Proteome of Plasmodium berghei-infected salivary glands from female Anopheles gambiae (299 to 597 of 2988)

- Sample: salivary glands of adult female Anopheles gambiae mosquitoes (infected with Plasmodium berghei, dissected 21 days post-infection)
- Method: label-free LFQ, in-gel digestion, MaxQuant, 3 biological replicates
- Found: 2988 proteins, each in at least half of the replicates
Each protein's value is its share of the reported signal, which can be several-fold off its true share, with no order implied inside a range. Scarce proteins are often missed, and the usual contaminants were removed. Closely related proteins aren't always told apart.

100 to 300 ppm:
symbol	protein_id	protein_name	organism
Ace	Q869C3	Acetylcholinesterase	Anopheles gambiae
ACT1	Q4Z1L3	Actin-1	Plasmodium berghei
Adk2	Q7QJX9	Adenylate kinase	Anopheles gambiae
AGAP000007	AGAP000007-PA	contactin-like putative cell adhesion molecule	Anopheles gambiae
AGAP000022	AGAP000022-PA	amino acid transporter protein	Anopheles gambiae
AGAP000145	AGAP000145-PA	E2 ubiquitin-conjugating enzyme E2D, effete	Anopheles gambiae
AGAP000173	AGAP000173-PA	unspecified product	Anopheles gambiae
AGAP000179	AGAP000179-PC	Amidophosphoribosyltransferase	Anopheles gambiae
AGAP000300	AGAP000300-PA	Bifunctional pyrimidine biosynthesis protein (PyrABCN)	Anopheles gambiae
AGAP000367	AGAP000367-PA	glyoxalase domain-containing protein 4	Anopheles gambiae
AGAP000380	AGAP000380-PB	5-nucleotidase	Anopheles gambiae
AGAP000399	AGAP000399-PA	squid	Anopheles gambiae
AGAP000549	AGAP000549-PA	2-oxoisovalerate dehydrogenase E2 component (dihydrolipoyl transacylase)	Anopheles gambiae
AGAP000565	AGAP000565-PC	thioredoxin reductase	Anopheles gambiae
AGAP000622	AGAP000622-PA	unspecified product	Anopheles gambiae
AGAP000627	AGAP000627-PC	casein kinase 1, alpha	Anopheles gambiae
AGAP000794	AGAP000794-PC	NADH dehydrogenase (ubiquinone) Fe-S protein 2	Anopheles gambiae
AGAP000851	AGAP000851-PA	cytochrome c oxidase subunit 6a, mitochrondrial	Anopheles gambiae
AGAP000862	AGAP000862-PA	alpha 1,3-glucosidase	Anopheles gambiae
AGAP000889	AGAP000889-PA	Coactosin-like protein	Anopheles gambiae
AGAP000909	AGAP000909-PA	endoplasmic reticulum resident protein 44 precursor	Anopheles gambiae
AGAP000935	AGAP000935-PA	mitochondrial processing peptidase	Anopheles gambiae
AGAP000958	AGAP000958-PA	calcium-binding mitochondrial carrier protein Aralar1	Anopheles gambiae
AGAP001069	AGAP001069-PA	unspecified product	Anopheles gambiae
AGAP001124	AGAP001124-PA	Aminomethyltransferase	Anopheles gambiae
AGAP001200	AGAP001200-PB	glycogen debranching enzyme	Anopheles gambiae
AGAP001257	AGAP001257-PA	UTP--glucose-1-phosphate uridylyltransferase	Anopheles gambiae
AGAP001306	AGAP001306-PA	actin related protein 2/3 complex, subunit 4	Anopheles gambiae
AGAP001325	AGAP001325-PA	peroxiredoxin 5, atypical 2-Cys peroxiredoxin	Anopheles gambiae
AGAP001381	AGAP001381-PA	laminin, beta 1	Anopheles gambiae
AGAP001384	AGAP001384-PA	protein kinase A	Anopheles gambiae
AGAP001399	AGAP001399-PA	Coatomer subunit beta	Anopheles gambiae
AGAP001419	AGAP001419-PC	unspecified product	Anopheles gambiae
AGAP001488	AGAP001488-PB	innexin 2	Anopheles gambiae
AGAP001557	AGAP001557-PA	solute carrier family 12 (sodium/potassium/chloride transporter), member 2	Anopheles gambiae
AGAP001587	AGAP001587-PA	V-type H+-transporting ATPase subunit I	Anopheles gambiae
AGAP001613	AGAP001613-PA	unspecified product	Anopheles gambiae
AGAP001651	AGAP001651-PA	26S proteasome 26S non-ATPase subunit N9	Anopheles gambiae
AGAP001653	AGAP001653-PB	NADH dehydrogenase (ubiquinone) Fe-S protein 1	Anopheles gambiae
AGAP001662	AGAP001662-PA	unspecified product	Anopheles gambiae
AGAP001697	AGAP001697-PB	20S proteasome subunit beta 3	Anopheles gambiae
AGAP001711	AGAP001711-PA	NADH dehydrogenase (ubiquinone) Fe-S protein 8	Anopheles gambiae
AGAP001751	AGAP001751-PA	Oxidation resistance protein	Anopheles gambiae
AGAP001760	AGAP001760-PA	protein phosphatase 3, regulatory subunit	Anopheles gambiae
AGAP001827	AGAP001827-PA	hypoxia up-regulated 1	Anopheles gambiae
AGAP001902	AGAP001902-PA	GTP-binding protein Rheb	Anopheles gambiae
AGAP001919	AGAP001919-PA	protein disulfide-isomerase A6	Anopheles gambiae
AGAP001930	AGAP001930-PA	heterogeneous nuclear ribonucleoprotein 27C	Anopheles gambiae
AGAP001939	AGAP001939-PA	maltase	Anopheles gambiae
AGAP001979	AGAP001979-PA	Class A Scavenger Receptor (SRCR domain) with Serine Protease domain.	Anopheles gambiae
AGAP001988	AGAP001988-PA	Hyp37.7-like	Anopheles gambiae
AGAP002091	AGAP002091-PA	phosphoribosylformylglycinamidine synthase	Anopheles gambiae
AGAP002101	AGAP002101-PA	isoleucyl-tRNA synthetase	Anopheles gambiae
AGAP002170	AGAP002170-PA	NADH dehydrogenase (ubiquinone) flavoprotein 2	Anopheles gambiae
AGAP002183	AGAP002183-PA	Signal recognition particle subunit SRP68	Anopheles gambiae
AGAP002192	AGAP002192-PA	isocitrate dehydrogenase (NAD+)	Anopheles gambiae
AGAP002219	AGAP002219-PA		Anopheles gambiae
AGAP002320	AGAP002320-PA	isochorismatase domain-containing protein	Anopheles gambiae
AGAP002364	AGAP002364-PA	MICOS complex subunit MIC60	Anopheles gambiae
AGAP002378	AGAP002378-PA	Adenylosuccinate lyase	Anopheles gambiae
AGAP002401	AGAP002401-PA	V-type H+-transporting ATPase subunit E	Anopheles gambiae
AGAP002520	AGAP002520-PA	short-chain dehydrogenease/reductase	Anopheles gambiae
AGAP002586	AGAP002586-PA	glycogen(starch) synthase	Anopheles gambiae
AGAP002652	AGAP002652-PB	unspecified product	Anopheles gambiae
AGAP002654	AGAP002654-PB	unspecified product	Anopheles gambiae
AGAP002655	AGAP002655-PA	unspecified product	Anopheles gambiae
AGAP002830	AGAP002830-PA	C-1-tetrahydrofolate synthase, mitochondrial precursor	Anopheles gambiae
AGAP002874	AGAP002874-PA	unspecified product	Anopheles gambiae
AGAP002879	AGAP002879-PB	cathepsin F	Anopheles gambiae
AGAP002925	AGAP002925-PC	poly(U)-specific endoribonuclease	Anopheles gambiae
AGAP002945	AGAP002945-PA	bifunctional glutamyl/prolyl-tRNA synthetase	Anopheles gambiae
AGAP003016	AGAP003016-PA	mesencephalic astrocyte-derived neurotrophic factor homolog	Anopheles gambiae
AGAP003018	AGAP003018-PA	dynamin GTPase	Anopheles gambiae
AGAP003021	AGAP003021-PB	Clathrin heavy chain	Anopheles gambiae
AGAP003047	AGAP003047-PD	ATP-dependent RNA helicase	Anopheles gambiae
AGAP003119	AGAP003119-PA	translation initiation factor 1A	Anopheles gambiae
AGAP003136	AGAP003136-PA	2-oxoisovalerate dehydrogenase E1 component, alpha subunit	Anopheles gambiae
AGAP003139	AGAP003139-PA	serine protease inhibitor (serpin) 9	Anopheles gambiae
AGAP003183	AGAP003183-PA	protein transport protein SEC13	Anopheles gambiae
AGAP003200	AGAP003200-PA	NipSnap homolog 2	Anopheles gambiae
AGAP003477	AGAP003477-PA	Chaperonin containing TCP1 subunit 6	Anopheles gambiae
AGAP003553	AGAP003553-PA	Transmembrane emp24 protein transport domain containing 9	Anopheles gambiae
AGAP003560	AGAP003560-PA	UDP-glucose:glycoprotein glucosyltransferase	Anopheles gambiae
AGAP003614	AGAP003614-PA	unspecified product	Anopheles gambiae
AGAP003638	AGAP003638-PA	unspecified product	Anopheles gambiae
AGAP003652	AGAP003652-PB	aldehyde dehydrogenase (NAD+)	Anopheles gambiae
AGAP003711	AGAP003711-PA	V-type H+-transporting ATPase subunit I	Anopheles gambiae
AGAP003719	AGAP003719-PA	Ferrochelatase	Anopheles gambiae
AGAP003725	AGAP003725-PB	Extended synaptotagmin-like protein 2a	Anopheles gambiae
AGAP003769	AGAP003769-PA	importin beta-3	Anopheles gambiae
AGAP003785	AGAP003785-PD	glucose dehydrogenase (acceptor)	Anopheles gambiae
AGAP003789	AGAP003789-PA	flotillin	Anopheles gambiae
AGAP003860	AGAP003860-PA	proline dehydrogenase	Anopheles gambiae
AGAP003869	AGAP003869-PA	cytosol aminopeptidase	Anopheles gambiae
AGAP003879	AGAP003879-PA	vacuolar H+ ATPase AC45 accessory subunit	Anopheles gambiae
AGAP004031	AGAP004031-PA	mitochondrial electron transfer flavoprotein subunit alpha	Anopheles gambiae
AGAP004055	AGAP004055-PB	2-oxoglutarate dehydrogenase E2 component (dihydrolipoamide succinyltransferas	Anopheles gambiae
AGAP004071	AGAP004071-PA	fimbrin	Anopheles gambiae
AGAP004097	AGAP004097-PA	3-hydroxyisobutyryl-CoA hydrolase, mitochondrial	Anopheles gambiae
AGAP004098	AGAP004098-PB	GTP-binding protein SAR1	Anopheles gambiae
AGAP004142	AGAP004142-PA	aspartate aminotransferase, cytoplasmic	Anopheles gambiae
AGAP004159	AGAP004159-PA	unspecified product	Anopheles gambiae
AGAP004197	AGAP004197-PA	6-phosphogluconate dehydrogenase, decarboxylating	Anopheles gambiae
AGAP004227	AGAP004227-PA	ADP-ribosylation factor-like protein	Anopheles gambiae
AGAP004335	AGAP004335-PC	filamin	Anopheles gambiae
AGAP004352	AGAP004352-PB	succinyl-CoA synthetase beta subunit	Anopheles gambiae
AGAP004440	AGAP004440-PB	spectrin beta	Anopheles gambiae
AGAP004483	AGAP004483-PA	Lethal giant larvae	Anopheles gambiae
AGAP004519	AGAP004519-PA	sideroflexin 1,2,3	Anopheles gambiae
AGAP004559	AGAP004559-PK	Ras-related protein	Anopheles gambiae
AGAP004592	AGAP004592-PH	splicing factor, arginine/serine-rich 4/5/6	Anopheles gambiae
AGAP004593	AGAP004593-PA	EH domain-containing protein 1	Anopheles gambiae
AGAP004598	AGAP004598-PA	Phosphoserine aminotransferase	Anopheles gambiae
AGAP004739	AGAP004739-PA	H/ACA ribonucleoprotein complex subunit 4	Anopheles gambiae
AGAP004747	AGAP004747-PA	Uncharacterized protein C05D11.1	Anopheles gambiae
AGAP004798	AGAP004798-PA	Coatomer protein complex, subunit beta 2	Anopheles gambiae
AGAP004801	AGAP004801-PA	unspecified product	Anopheles gambiae
AGAP004817	AGAP004817-PB	protein lingerer	Anopheles gambiae
AGAP004852	AGAP004852-PB	Adducin	Anopheles gambiae
AGAP004954	AGAP004954-PA	rhythmically expressed gene 2 protein	Anopheles gambiae
AGAP004977	AGAP004977-PA	prophenoloxidase 6	Anopheles gambiae
AGAP005079	AGAP005079-PI	guanine nucleotide-binding protein G(q) alpha subunit	Anopheles gambiae
AGAP005108	AGAP005108-PA	Proliferation-associated 2G4	Anopheles gambiae
AGAP005121	AGAP005121-PB	PRA1 family protein	Anopheles gambiae
AGAP005122	AGAP005122-PA	UBX domain-containing protein 1	Anopheles gambiae
AGAP005127	AGAP005127-PA	RNA-binding protein 15	Anopheles gambiae
AGAP005170	AGAP005170-PA	unspecified product	Anopheles gambiae
AGAP005175	AGAP005175-PB	acetyl-CoA carboxylase / biotin carboxylase	Anopheles gambiae
AGAP005246	AGAP005246-PA	serine protease inhibitor (serpin) 10	Anopheles gambiae
AGAP005393	AGAP005393-PA	Ras-related protein Rab-2A	Anopheles gambiae
AGAP005404	AGAP005404-PA	lectin, mannose-binding 1	Anopheles gambiae
AGAP005423	AGAP005423-PA	26S proteasome alpha 4 subunit	Anopheles gambiae
AGAP005531	AGAP005531-PA	programmed cell death 6-interacting protein	Anopheles gambiae
AGAP005569	AGAP005569-PA	Protein kinase domain-containing protein	Anopheles gambiae
AGAP005581	AGAP005581-PA	3-hydroxyisobutyrate dehydrogenase	Anopheles gambiae
AGAP005608	AGAP005608-PA	unspecified product	Anopheles gambiae
AGAP005749	AGAP005749-PA	glutathione S-transferase omega class 1	Anopheles gambiae
AGAP005860	AGAP005860-PA	phosphoglucomutase	Anopheles gambiae
AGAP005861	AGAP005861-PB	Translocon-associated protein subunit beta	Anopheles gambiae
AGAP005894	AGAP005894-PA	electron-transferring-flavoprotein dehydrogenase	Anopheles gambiae
AGAP005913	AGAP005913-PA	guanine nucleotide-binding protein G(I)/G(S)/G(T) subunit beta-1	Anopheles gambiae
AGAP005929	AGAP005929-PA	pyridoxine kinase	Anopheles gambiae
AGAP005937	AGAP005937-PA	translation initiation factor eIF-2B subunit delta	Anopheles gambiae
AGAP006096	AGAP006096-PA	succinyl-CoA transferase	Anopheles gambiae
AGAP006383	AGAP006383-PA	oligosaccharyltransferase complex subunit beta	Anopheles gambiae
AGAP006419	AGAP006419-PA	antigen 5 related protein 2	Anopheles gambiae
AGAP006456	AGAP006456-PA	NADH dehydrogenase (ubiquinone) Fe-S protein 3	Anopheles gambiae
AGAP006478	AGAP006478-PA	Synaptic vesicle membrane protein VAT-1 homolog-like	Anopheles gambiae
AGAP006526	AGAP006526-PA	unspecified product	Anopheles gambiae
AGAP006570	AGAP006570-PA	myo-inositol-1(or 4)-monophosphatase	Anopheles gambiae
AGAP006625	AGAP006625-PA	Coatomer subunit epsilon	Anopheles gambiae
AGAP006715	AGAP006715-PA	serine/threonine-protein kinase OSR1/STK39	Anopheles gambiae
AGAP006756	AGAP006756-PA	unspecified product	Anopheles gambiae
AGAP006780	AGAP006780-PA	isovaleryl-CoA dehydrogenase	Anopheles gambiae
AGAP006879	AGAP006879-PA	F-type H+-transporting ATPase subunit e	Anopheles gambiae
AGAP006918	AGAP006918-PA	NADH dehydrogenase (ubiquinone) 1 alpha subcomplex 8	Anopheles gambiae
AGAP006996	AGAP006996-PA	mitochondrial translation elongation factor TU	Anopheles gambiae
AGAP007112	Q7QIX1	Pescadillo homolog	Anopheles gambiae
AGAP007119	AGAP007119-PA	Sideroflexin 1,2,3	Anopheles gambiae
AGAP007120	AGAP007120-PA	nucleoside-diphosphate kinase	Anopheles gambiae
AGAP007123	AGAP007123-PA	sarcosine dehydrogenase	Anopheles gambiae
AGAP007238	AGAP007238-PA	acyl-coenzyme A thioesterase 13	Anopheles gambiae
AGAP007246	AGAP007246-PA	small nuclear ribonucleoprotein D1	Anopheles gambiae
AGAP007325	AGAP007325-PB	unspecified product	Anopheles gambiae
AGAP007474	AGAP007474-PA	Talin-1	Anopheles gambiae
AGAP007494	AGAP007494-PA	unspecified product	Anopheles gambiae
AGAP007500	AGAP007500-PA	lachesin	Anopheles gambiae
AGAP007531	AGAP007531-PA	2-oxoisovalerate dehydrogenase E1 component, beta subunit	Anopheles gambiae
AGAP007543	AGAP007543-PA	thioredoxin peroxidase 3	Anopheles gambiae
AGAP007545	AGAP007545-PA	Contactin associated protein-like 2	Anopheles gambiae
AGAP007629	AGAP007629-PB	laminin gamma 1	Anopheles gambiae
AGAP007633	AGAP007633-PD	solute carrier family 36 (proton-coupled amino acid transporter)	Anopheles gambiae
AGAP007638	AGAP007638-PA	oligosaccharyltransferase complex subunit delta (ribophorin II)	Anopheles gambiae
AGAP007684	AGAP007684-PB	Tubulointerstitial nephritis antigen	Anopheles gambiae
AGAP007699	AGAP007699-PC	GTP-binding nuclear protein Ran	Anopheles gambiae
AGAP007727	AGAP007727-PA	cullin 4	Anopheles gambiae
AGAP007901	AGAP007901-PG	Ras-related protein Rab-5C	Anopheles gambiae
AGAP007918	AGAP007918-PA	xanthine dehydrogenase/oxidase	Anopheles gambiae
AGAP007925	AGAP007925-PB	Ralgapb	Anopheles gambiae
AGAP008060	AGAP008060-PA	imaginal disc growth factor 2	Anopheles gambiae
AGAP008227	AGAP008227-PA	trehalose 6-phosphate synthase/phosphatase	Anopheles gambiae
AGAP008265	AGAP008265-PA	seryl-tRNA synthetase	Anopheles gambiae
AGAP008297	AGAP008297-PA	leucyl-tRNA synthetase	Anopheles gambiae
AGAP008307	AGAP008307-PA	unspecified product	Anopheles gambiae
AGAP008408	AGAP008408-PF	unspecified product	Anopheles gambiae
AGAP008503	AGAP008503-PB	unspecified product	Anopheles gambiae
AGAP008596	AGAP008596-PD	long-chain-fatty-acid--CoA ligase ACSBG	Anopheles gambiae
AGAP008617	AGAP008617-PA	26S proteasome 26S non-ATPase subunit N11	Anopheles gambiae
AGAP008769	AGAP008769-PA	very long chain acyl-CoA dehydrogenase	Anopheles gambiae
AGAP008782	AGAP008782-PA	23.4 kDa salivary protein	Anopheles gambiae
AGAP008783	AGAP008783-PA	Arginase	Anopheles gambiae
AGAP008803	AGAP008803-PA	unspecified product	Anopheles gambiae
AGAP008843	AGAP008843-PA	Aquaporin 1	Anopheles gambiae
AGAP008879	AGAP008879-PA	unspecified product	Anopheles gambiae
AGAP008929	AGAP008929-PB	threonyl-tRNA synthetase	Anopheles gambiae
AGAP009033	AGAP009033-PA	heme peroxidase 2	Anopheles gambiae
AGAP009036	AGAP009036-PA	solute carrier family 9 (sodium/hydrogen exchanger), member 3	Anopheles gambiae
AGAP009075	AGAP009075-PA	ATP-dependent RNA helicase UAP56/SUB2	Anopheles gambiae
AGAP009076	AGAP009076-PA	carnitine O-acetyltransferase	Anopheles gambiae
AGAP009172	AGAP009172-PA	prolyl oligopeptidase	Anopheles gambiae
AGAP009182	AGAP009182-PA	protein transport protein SEC61 subunit alpha	Anopheles gambiae
AGAP009193	AGAP009193-PA	glutathione S-transferase epsilon class 4	Anopheles gambiae
AGAP009201	AGAP009201-PA	collagen type IV alpha	Anopheles gambiae
AGAP009224	AGAP009224-PF	unspecified product	Anopheles gambiae
AGAP009291	AGAP009291-PA	Coatomer subunit gamma	Anopheles gambiae
AGAP009323	AGAP009323-PB	prohibitin 1	Anopheles gambiae
AGAP009431	AGAP009431-PB	40S ribosomal protein S21	Anopheles gambiae
AGAP009443	AGAP009443-PA	excitatory amino acid transporter 3	Anopheles gambiae
AGAP009584	AGAP009584-PB	Thioredoxin	Anopheles gambiae
AGAP009604	AGAP009604-PA	unspecified product	Anopheles gambiae
AGAP009638	AGAP009638-PA	unspecified product	Anopheles gambiae
AGAP009786	AGAP009786-PA	phosphoribosylamine--glycine ligase / phosphoribosylglycinamide formyltransfer	Anopheles gambiae
AGAP009920	AGAP009920-PA	60S ribosomal protein L37a	Anopheles gambiae
AGAP009949	AGAP009949-PB	Oxidoreductase GLYR1 homolog	Anopheles gambiae
AGAP010025	AGAP010025-PA	Rab GDP dissociation inhibitor beta	Anopheles gambiae
AGAP010039	AGAP010039-PA	NADH dehydrogenase	Anopheles gambiae
AGAP010065	AGAP010065-PA	60S ribosomal protein L12	Anopheles gambiae
AGAP010172	AGAP010172-PB	protein phosphatase 2 (formerly 2A), catalytic subunit	Anopheles gambiae
AGAP010174	AGAP010174-PA	oligosaccharyltransferase complex subunit alpha (ribophorin I)	Anopheles gambiae
AGAP010175	AGAP010175-PD	adenylyl cyclase-associated protein 1	Anopheles gambiae
AGAP010228	AGAP010228-PA	3-methylcrotonyl-CoA carboxylase alpha subunit	Anopheles gambiae
AGAP010251	AGAP010251-PA	coatomer protein complex, subunit alpha (xenin)	Anopheles gambiae
AGAP010252	AGAP010252-PA	60S ribosomal protein L23	Anopheles gambiae
AGAP010331	AGAP010331-PA	heat shock protein 110kDa	Anopheles gambiae
AGAP010429	AGAP010429-PA	succinate dehydrogenase (ubiquinone) flavoprotein subunit	Anopheles gambiae
AGAP010509	AGAP010509-PA	organic cation transporter 3	Anopheles gambiae
AGAP010517	AGAP010517-PB	manganese-iron superoxide dismutase 1	Anopheles gambiae
AGAP010557	AGAP010557-PA	B-cell receptor-associated protein 31	Anopheles gambiae
AGAP010613	AGAP010613-PA	unspecified product	Anopheles gambiae
AGAP010718	AGAP010718-PA	20S proteasome subunit beta 5	Anopheles gambiae
AGAP010719	AGAP010719-PA	unspecified product	Anopheles gambiae
AGAP010733	AGAP010733-PA	Vanin-like protein 1	Anopheles gambiae
AGAP010821	AGAP010821-PA	unspecified product	Anopheles gambiae
AGAP010892	AGAP010892-PA	Synaptic vesicle glycoprotein 2B	Anopheles gambiae
AGAP010934	AGAP010934-PA	unspecified product	Anopheles gambiae
AGAP011051	AGAP011051-PA	aldehyde reductase	Anopheles gambiae
AGAP011053	AGAP011053-PA	unspecified product	Anopheles gambiae
AGAP011060	AGAP011060-PA	calcium binding protein 39	Anopheles gambiae
AGAP011077	AGAP011077-PA	40S ribosomal protein S12	Anopheles gambiae
AGAP011126	AGAP011126-PA	spermidine synthase	Anopheles gambiae
AGAP011130	AGAP011130-PA	NADH dehydrogenase (ubiquinone) 1 alpha subcomplex 10	Anopheles gambiae
AGAP011157	AGAP011157-PA	cytosolic prostaglandin-E synthase	Anopheles gambiae
AGAP011166	AGAP011166-PB	Serine/threonine-protein phosphatase	Anopheles gambiae
AGAP011315	AGAP011315-PA	unspecified product	Anopheles gambiae
AGAP011329	AGAP011329-PA	acetyl-CoA C-acetyltransferase	Anopheles gambiae
AGAP011337	AGAP011337-PA	unspecified product	Anopheles gambiae
AGAP011347	AGAP011347-PA	Arylsulfatase b	Anopheles gambiae
AGAP011369	AGAP011369-PA	gelsolin	Anopheles gambiae
AGAP011447	AGAP011447-PA	protein DEK	Anopheles gambiae
AGAP011551	AGAP011551-PA	protein transport protein SEC31	Anopheles gambiae
AGAP011730	AGAP011730-PA	ADP-ribosylation factor-like protein 1	Anopheles gambiae
AGAP011797	AGAP011797-PA	unspecified product	Anopheles gambiae
AGAP011824	AGAP011824-PA	thioredoxin peroxidase 4	Anopheles gambiae
AGAP011872	AGAP011872-PA	UBA_e1_C domain-containing protein	Anopheles gambiae
AGAP012008	AGAP012008-PA	unspecified product	Anopheles gambiae
AGAP012072	AGAP012072-PA	lactoylglutathione lyase	Anopheles gambiae
AGAP012097	AGAP012097-PA	mitochondrial 2-oxoglutarate/malate transporter (solute carrier family 25)	Anopheles gambiae
AGAP012103	AGAP012103-PB	Insulin-like growth factor 2 mRNA-binding protein 2	Anopheles gambiae
AGAP012167	AGAP012167-PA	phosphoglucose isomerase (glucose-6-phosphate isomerase)	Anopheles gambiae
AGAP012204	AGAP012204-PA	H/ACA ribonucleoprotein complex subunit 2	Anopheles gambiae
AGAP012380	AGAP012380-PA	small nuclear ribonucleoprotein D3	Anopheles gambiae
AGAP012577	AGAP012577-PA	unspecified product	Anopheles gambiae
AGAP012587	AGAP012587-PA	unspecified product	Anopheles gambiae
AGAP012608	AGAP012608-PA	20S proteasome subunit beta 7	Anopheles gambiae
AGAP012666	AGAP012666-PA	unspecified product	Anopheles gambiae
AGAP012756	AGAP012756-PA	ER lumen protein retaining receptor	Anopheles gambiae
AGAP012953	AGAP012953-PA	epidermal retinal dehydrogenase	Anopheles gambiae
AGAP013544	AGAP013544-PA	L-gulonate 3-dehydrogenase	Anopheles gambiae
AGAP028143	AGAP028143-PA	Signal peptidase complex subunit 3	Anopheles gambiae
AGAP028364	AGAP028364-PA	cytochrome c oxidase subunit I	Anopheles gambiae
AGAP029234	AGAP029234-PA	unspecified product	Anopheles gambiae
AGAP029366	AGAP029366-PA	unspecified product	Anopheles gambiae
AGAP029508	AGAP029508-PA	unspecified product	Anopheles gambiae
AGAP029564	AGAP029564-PB	unspecified product	Anopheles gambiae
AGAP029606	AGAP029606-PB	unspecified product	Anopheles gambiae
AGAP029868	AGAP029868-PA	unspecified product	Anopheles gambiae
Ahcy13	O76757	Adenosylhomocysteinase	Anopheles gambiae
alpha-Adaptin	Q7QG73	AP-2 complex subunit alpha	Anopheles gambiae
Cdc42	Q17031	Cdc42 homolog	Anopheles gambiae
eIF3-S10	Q7PGE8	Eukaryotic translation initiation factor 3 subunit A	Anopheles gambiae
eIF3-S5	Q7QD36	Eukaryotic translation initiation factor 3 subunit F	Anopheles gambiae
eIF3-S6	Q7QIL8	Eukaryotic translation initiation factor 3 subunit E	Anopheles gambiae
eIF3-S7	Q7QBW3	Eukaryotic translation initiation factor 3 subunit D	Anopheles gambiae
GstD1	Q93112	Glutathione S-transferase 1, isoform C	Anopheles gambiae
LDH	Q7SI97	L-lactate dehydrogenase	Plasmodium berghei
PBANKA_0310900	PBANKA_0310900	T-complex protein 1 subunit theta, putative	Plasmodium berghei
PBANKA_0417700	PBANKA_0417700	alpha tubulin 1	Plasmodium berghei
PBANKA_0712600	PBANKA_0712600	14-3-3 protein	Plasmodium berghei
PBANKA_0807600	PBANKA_0807600	40S ribosomal protein S11, putative	Plasmodium berghei
PBANKA_0941900	PBANKA_0941900	histone H4, putative	Plasmodium berghei
PBANKA_1032700	PBANKA_1032700	CUGBP Elav-like family member 2, putative	Plasmodium berghei
PBANKA_1125600	PBANKA_1125600	pyruvate kinase, putative	Plasmodium berghei
PBANKA_1206100	PBANKA_1206100	eukaryotic translation initiation factor 3 subunit D, putative	Plasmodium berghei
PBANKA_1234800	PBANKA_1234800	40S ribosomal protein S9, putative	Plasmodium berghei
PBANKA_1302800	PBANKA_1302800	thioredoxin peroxidase 1	Plasmodium berghei
PBANKA_1308600	PBANKA_1308600.1-p1	fructose-bisphosphate aldolase 2	Plasmodium berghei
PBANKA_1355700	PBANKA_1355700	myosin A	Plasmodium berghei
PBANKA_1422900	PBANKA_1422900	PIMMS22 protein	Plasmodium berghei
PBANKA_1437300	PBANKA_1437300	endoplasmin, putative	Plasmodium berghei